**Cytochrome P450 (Cyp2s1) in Rattus norvegicus**

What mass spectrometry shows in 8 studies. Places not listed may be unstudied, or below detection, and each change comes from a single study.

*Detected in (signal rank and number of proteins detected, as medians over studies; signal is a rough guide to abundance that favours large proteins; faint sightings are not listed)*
- cultured neuronal cells | rank 2300 of 6300 (1 study)
- kidney tubules | rank 2400 of 5900 (1 study)
- spinal cord | rank 3500 of 6900 (2 studies, 3500 to 3600)
- kidney | rank 3700 of 7600 (2 studies, 3400 to 4000)
- INS-1E cells | rank 4800 of 10000 (1 study)

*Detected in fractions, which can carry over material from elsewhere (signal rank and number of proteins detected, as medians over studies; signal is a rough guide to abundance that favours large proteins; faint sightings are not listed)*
- liver, microsomes | rank 170 of 5400 (1 study)

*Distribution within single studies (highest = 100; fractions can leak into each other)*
- fractions of INS-1E cells: membranes 100, whole 41, nucleus 24

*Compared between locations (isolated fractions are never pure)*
- membrane fraction vs total lysate, in Rattus norvegicus INS-1E cells: 1.9× higher (n=3)
- nucleus vs total lysate, in Rattus norvegicus INS-1E cells: 1.8× lower (n=3)
- tubules vs glomeruli, after ex vivo perifusion, in Rattus norvegicus: 5.6× higher (n=3)